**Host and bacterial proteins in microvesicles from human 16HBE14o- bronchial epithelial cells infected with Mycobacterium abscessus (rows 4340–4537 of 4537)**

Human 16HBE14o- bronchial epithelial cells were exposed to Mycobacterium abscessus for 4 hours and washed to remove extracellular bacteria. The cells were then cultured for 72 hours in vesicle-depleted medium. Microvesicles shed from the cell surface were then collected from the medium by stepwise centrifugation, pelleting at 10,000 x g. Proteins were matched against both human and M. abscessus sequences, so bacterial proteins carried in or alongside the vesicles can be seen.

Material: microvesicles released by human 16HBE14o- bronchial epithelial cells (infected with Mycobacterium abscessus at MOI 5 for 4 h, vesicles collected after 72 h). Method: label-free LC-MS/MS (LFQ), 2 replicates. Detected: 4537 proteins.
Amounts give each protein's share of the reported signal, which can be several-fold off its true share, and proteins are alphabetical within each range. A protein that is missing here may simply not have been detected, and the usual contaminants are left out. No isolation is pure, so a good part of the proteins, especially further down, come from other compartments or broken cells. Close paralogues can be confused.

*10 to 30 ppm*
- ALDH4A1 [known location: mitochondrion]
- CRYBG1
- FAM98A
- FTH1 [known location: cytoplasm and lysosome]
- GOLT1B [known location: Golgi]
- GTF2A1 [known location: nucleus]
- KIAA2013 [known location: membrane]
- MAB_3061c from Mycobacteroides abscessus
- MAPK13
- MRI1 [known location: nucleus and cytoplasm]
- MRPL14 [known location: mitochondrion]
- MRPL21 [known location: mitochondrion]
- NELFCD [known location: nucleus]
- NTPCR
- OSBPL8 [known location: endoplasmic reticulum and nucleus]
- RAVER1 [known location: nucleus and cytoplasm]
- SLC29A2 [known location: apical cell membrane and basolateral cell membrane]
- WDR70

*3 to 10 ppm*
- AAR2
- ABR [known location: cell projection and dendritic spine]
- ADAM17 [known location: cell membrane]
- ADAM8 [known location: membrane]
- AFAP1 [known location: cytoplasm and cytoskeleton]
- ANAPC5 [known location: nucleus and cytoplasm]
- APPL2 [known location: early endosome membrane and nucleus]
- ARAP1 [known location: cytoplasm and Golgi]
- ARMT1
- ASCC2 [known location: nucleus]
- ASH2L [known location: nucleus]
- ATP11A [known location: cell membrane and early endosome]
- BAZ1B [known location: nucleus]
- BIRC5 [known location: cytoplasm and nucleus]
- BMS1 [known location: nucleus and nucleolus]
- BRAT1 [known location: nucleus and cytoplasm]
- BRD4 [known location: nucleus and chromosome]
- BUD23 [known location: nucleus and nucleoplasm]
- CAP2 [known location: cell membrane]
- CARM1 [known location: nucleus and cytoplasm]
- CASP7 [known location: cytoplasm and cytosol]
- CDC42BPB [known location: cytoplasm and cell membrane]
- CDK9 [known location: nucleus and cytoplasm]
- CDKN2AIP [known location: nucleus and nucleoplasm]
- CEBPZ [known location: nucleus]
- CETN2 [known location: cytoplasm and cytoskeleton]
- CHAF1A [known location: nucleus]
- CHD1 [known location: nucleus and cytoplasm]
- CKAP2 [known location: cytoplasm and cytoskeleton]
- COA7 [known location: mitochondrion]
- COG3 [known location: Golgi]
- COIL [known location: nucleus and cajal body]
- CRTAP [known location: secreted and extracellular space]
- CRYBG2
- CTTNBP2NL [known location: cell projection and lamellipodium]
- CWF19L1
- DCAF13 [known location: nucleus and nucleolus]
- DCPS [known location: cytoplasm and nucleus]
- DDX50 [known location: nucleus and nucleolus]
- DDX52 [known location: nucleus and nucleolus]
- DDX56 [known location: nucleus and nucleolus]
- DHX37 [known location: nucleus and nucleolus]
- DICER1 [known location: cytoplasm and perinuclear region]
- DIMT1 [known location: nucleus and nucleoplasm]
- DNAJB12 [known location: endoplasmic reticulum and nucleus]
- ECT2 [known location: nucleus and cytoplasm]
- EDC3 [known location: cytoplasm and p-body]
- egtD from Mycobacteroides abscessus
- ERBIN [known location: cell junction and hemidesmosome]
- EXD2 [known location: mitochondrion and nucleus]
- EXOC3 [known location: cytoplasm and perinuclear region]
- FCHO2 [known location: membrane and clathrin-coated pit]
- FHOD1 [known location: cytoplasm and cytoskeleton]
- FKBP15 [known location: cytoplasm and cell projection]
- FLAD1 [known location: mitochondrion and cytoplasm]
- FOCAD [known location: cell junction and focal adhesion]
- FRYL
- FUCA2 [known location: secreted]
- GADD45GIP1 [known location: mitochondrion and nucleus]
- GAK [known location: cytoplasm and perinuclear region]
- GALNT6 [known location: Golgi]
- GLG1 [known location: Golgi and cytoplasm]
- GOLGB1 [known location: Golgi]
- GPAT4 [known location: endoplasmic reticulum]
- GPR180 [known location: membrane]
- GTF3C2 [known location: nucleus]
- HELLS [known location: nucleus]
- HIBCH [known location: mitochondrion]
- HPF1 [known location: chromosome and nucleus]
- HSD17B7 [known location: endoplasmic reticulum]
- HTT [known location: cytoplasm and nucleus]
- IGSF3 [known location: membrane]
- INPP4B
- IPO8 [known location: cytoplasm and nucleus]
- IQGAP3
- KIF22 [known location: nucleus and cytoplasm]
- KLHDC4
- LACTB2 [known location: mitochondrion]
- LANCL1 [known location: cytoplasm and cell membrane]
- LARP4 [known location: cytoplasm and stress granule]
- LARP4B [known location: cytoplasm and cytosol]
- LEO1 [known location: nucleus]
- LLGL2 [known location: cytoplasm]
- LRWD1 [known location: nucleus and chromosome]
- MAB_2068c from Mycobacteroides abscessus
- MAB_3499c from Mycobacteroides abscessus
- MAB_4519c from Mycobacteroides abscessus
- MAB_4553 from Mycobacteroides abscessus
- MALSU1 [known location: mitochondrion]
- MBOAT2 [known location: endoplasmic reticulum]
- MDN1 [known location: nucleus and nucleolus]
- ME3 [known location: mitochondrion]
- MED15 [known location: cytoplasm and nucleus]
- MED4 [known location: nucleus]
- MFSD10 [known location: nucleus and cell membrane]
- MGAT2 [known location: Golgi]
- MIA3 [known location: endoplasmic reticulum]
- MPRIP [known location: cytoplasm and cytoskeleton]
- MRGBP [known location: nucleus]
- MRPS18A [known location: mitochondrion]
- MRPS21 [known location: mitochondrion]
- MX1 [known location: cytoplasm and endoplasmic reticulum]
- nadA from Mycobacteroides abscessus
- NAGA [known location: lysosome]
- NCDN [known location: cytoplasm and cytosol]
- NFXL1 [known location: membrane]
- NOL6 [known location: nucleus and nucleolus]
- NOLC1 [known location: nucleus and nucleolus]
- NOTCH2 [known location: cell membrane and nucleus]
- NR2F2/NR2F1 [known location: nucleus]
- NUP98 [known location: nucleus and nuclear pore complex]
- OARD1 [known location: nucleus and nucleoplasm]
- OGFOD1 [known location: cytoplasm and nucleus]
- ORC3 [known location: nucleus and chromosome]
- ORC5 [known location: nucleus and chromosome]
- OSBPL2 [known location: cytoplasm and cytosol]
- OTUD7B [known location: cytoplasm and nucleus]
- PAAF1
- PAPOLA [known location: cytoplasm and nucleus]
- PARP14 [known location: nucleus and cytoplasm]
- PARVA [known location: cell junction and focal adhesion]
- PIK3R4 [known location: late endosome and cytoplasmic vesicle]
- PLCG1 [known location: cell projection and lamellipodium]
- POGLUT3 [known location: endoplasmic reticulum]
- PPM1F
- PRMT3 [known location: cytoplasm and cytosol]
- PRRC2A [known location: cytoplasm and nucleus]
- PTK2B [known location: cytoplasm and perinuclear region]
- purN from Mycobacteroides abscessus
- PWP2 [known location: nucleus and nucleolus]
- QTRT2 [known location: cytoplasm and mitochondrion]
- RAB3B [known location: cell membrane and Golgi]
- RARS2 [known location: mitochondrion]
- RASA2 [known location: cytoplasm and perinuclear region]
- RCOR1 [known location: nucleus]
- RFC1 [known location: nucleus]
- RIF1 [known location: nucleus and chromosome]
- RMDN3 [known location: mitochondrion and cytoplasm]
- RNF40 [known location: nucleus]
- RSF1 [known location: nucleus]
- SCYL2 [known location: cytoplasmic vesicle and clathrin-coated vesicle]
- SELENOO [known location: mitochondrion]
- SLC12A9 [known location: cell membrane and lysosome]
- SLC25A10 [known location: mitochondrion]
- SLC27A2 [known location: endoplasmic reticulum and peroxisome]
- SMARCC1 [known location: nucleus and cytoplasm]
- SMG1 [known location: nucleus and cytoplasm]
- SOWAHC
- SP100 [known location: nucleus and pml body]
- SPART [known location: cytoplasm and midbody]
- SPC25 [known location: nucleus and chromosome]
- STAG2 [known location: nucleus and chromosome]
- TBC1D10A [known location: cell projection and microvillus]
- TBCD [known location: cell junction and tight junction]
- THOC2 [known location: nucleus and cytoplasm]
- THUMPD3 [known location: cytoplasm]
- TNFAIP2
- TRIO [known location: cytoplasm and cell projection]
- TRIP12 [known location: nucleus and nucleoplasm]
- TRMT11 [known location: cytoplasm]
- TTF2 [known location: cytoplasm and nucleus]
- TTI2
- TXNDC15 [known location: cell projection and cilium membrane]
- TXNRD2 [known location: mitochondrion]
- UNC93B1 [known location: endoplasmic reticulum and endosome]
- UPF2 [known location: cytoplasm and perinuclear region]
- USP11 [known location: nucleus and cytoplasm]
- UTRN [known location: postsynaptic cell membrane and cytoplasm]
- VPS26C [known location: endosome]
- VPS33B [known location: late endosome membrane and lysosome]
- VPS35L [known location: membrane and endosome]
- VPS50 [known location: recycling endosome and membrane]
- VWA8 [known location: mitochondrion and peroxisome]
- WDR33 [known location: nucleus]
- WDR6 [known location: cytoplasm]
- YLPM1 [known location: nucleus]
- ZC3H11A [known location: nucleus]
- ZC3H14 [known location: nucleus and cytoplasm]
- ZCCHC8 [known location: nucleus and nucleoplasm]
- ZNF326 [known location: nucleus]